Ugt1a9 UDP-glucuronosyltransferase 1A9 in Mus musculus

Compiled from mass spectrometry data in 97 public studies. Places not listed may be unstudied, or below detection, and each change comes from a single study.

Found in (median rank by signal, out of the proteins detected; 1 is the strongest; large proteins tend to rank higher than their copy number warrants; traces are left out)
* hepatocytes: no. 810 of 4900 (4 studies, 140 to 1200)
* liver: no. 830 of 4800 (78 studies, middle half 500 to 1300)
* liver sinusoidal endothelial cells: no. 1600 of 6500 (1 study)
* kidney: no. 1600 of 5900 (7 studies, 220 to 6100)
* MIN6 cells: no. 2000 of 8300 (1 study)
* liver-recruited macrophages: no. 2300 of 4600 (1 study)
* spleen: no. 3400 of 8800 (2 studies, 2100 to 4700)
* hypothalamus: no. 3200 of 6000 (1 study)

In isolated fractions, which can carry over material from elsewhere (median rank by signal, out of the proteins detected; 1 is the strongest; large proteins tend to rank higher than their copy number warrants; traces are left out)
* liver, cytoplasm: no. 110 of 6600 (1 study)
* intestinal organoids, mitochondria: no. 88 of 2700 (1 study)
* liver, mitochondria: no. 420 of 2400 (3 studies, 40 to 530)
* primary hepatocytes, insoluble fraction: no. 400 of 2200 (1 study)
* liver, membranes: no. 420 of 1600 (1 study)
* liver, nuclear extract: no. 1000 of 6500 (1 study)
* kidney, extracted fraction: no. 640 of 2300 (1 study)

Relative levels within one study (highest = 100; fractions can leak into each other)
* liver 100, brain 7, kidney 6
* liver 100, kidney 20, brain 11
* kidney 100, liver 94

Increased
* mouse small intestinal organoids grown in culture; hymeglusin vs untreated control: 2.2-fold (n=3)
* kidney of C57BL/6J mice; 4 weeks vs 1 week of age: 7.1-fold (n=10)
* ultrapure mitochondria isolated from liver of adult male C57BL/6N mice on a high-fat diet; IMT vs vehicle, both on a high-fat diet: 1.5-fold (n=3)
* liver of C57BL/6J mice; 4 weeks vs 1 week of age: 8.6-fold (n=10)
* peptidisc membrane protein library from liver of mice; high-fat diet with ethanol in drinking water vs untreated: 4.6-fold (n=3)
* liver of male C57BL/6J mice; cold (5 °C) vs thermoneutral (30 °C), 3 weeks: 1.6-fold (n=8)
* cytoplasmic fraction of livers from 3-month-old C57BL/6 mice; hepatocyte-specific Atg7 knockout vs control: 2.6-fold
* cytoplasmic fraction of livers from 3-month-old C57BL/6 mice; hepatocyte Atg7 knockout with p62 S351A vs control: 2-fold
* cytoplasmic fraction of livers from 3-month-old C57BL/6 mice; hepatocyte Atg7 knockout with p62 T352A vs control: 1.8-fold
* liver of adult male C57BL/6J mice; Lrrc58 knockdown vs scramble shRNA: 1.3-fold (n=7)

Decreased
* mitochondria isolated from liver of adult C3H/HeJ mice; DEN-induced tumor vs saline-treated liver: 2.2-fold (n=8)
* liver of C57BL/6N-background mice; Apc/Smad4 intestinal cancer cachexia vs wild-type littermates, females: 2.2-fold (n=2)
* liver of BALB/c nude mice; SEKI melanoma xenograft cachexia vs tumour-free controls, females: 1.6-fold (n=2)
* liver of mice; CDAHFD vs regular chow: 1.6-fold (n=6)
* liver of LAP-tTA/tetO-MYC mice; MYC-driven hepatocellular carcinoma (MYC on) vs normal liver (MYC off): 11-fold (n=9)
* liver of mice; HPRT1 DsiRNA lipid nanoparticles vs no lipid nanoparticles, wild type: 1.7-fold (n=3)
* liver of adult male C57BL/6J mice; high-fat diet vs normal chow diet: 3.8-fold (n=2)
* livers of adult female mice after 24 h fasting; hepatocyte Tsc1 knockout vs wild type: 1.5-fold (n=4)
* livers of adult female mice after 24 h fasting; hepatocyte Tsc1 knockout with RagA GTP vs wild type: 2-fold (n=4)
* liver of mice; liver-specific Lonp1 knockout vs wild type: 3.3-fold (n=3)
* liver of mice; treadmill exercise training vs sedentary, both on a high-fat diet: 1.8-fold (n=8)

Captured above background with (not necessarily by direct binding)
* pull-downs with avidin beads from mouse liver lysate; RACK2 pull-down vs beads without RACK2: 4.3-fold (n=2)

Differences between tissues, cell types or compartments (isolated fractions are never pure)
* Mus musculus nuclear extract; kidney vs liver, ZT4: quantified only in Liver ZT4 (n=3)
* Mus musculus nuclear extract; kidney vs liver, ZT7: quantified only in Liver ZT7 (n=3)
* Mus musculus nuclear extract; kidney vs liver, ZT10: quantified only in Liver ZT10 (n=3)
* hepatocytes sorted by CD73 and E-cadherin from mouse liver; lobule layer 8 vs lobule layer 1: 3.2-fold higher (n=5)
* Mus musculus; liver vs brain: 14-fold higher (n=2)
* Mus musculus; liver vs brain: 9.3-fold higher (n=2)
* Mus musculus nuclear extract; lung vs liver, ZT7: quantified only in Liver ZT7 (n=3)
* Mus musculus nuclear extract; lung vs liver, ZT10: quantified only in Liver ZT10 (n=3)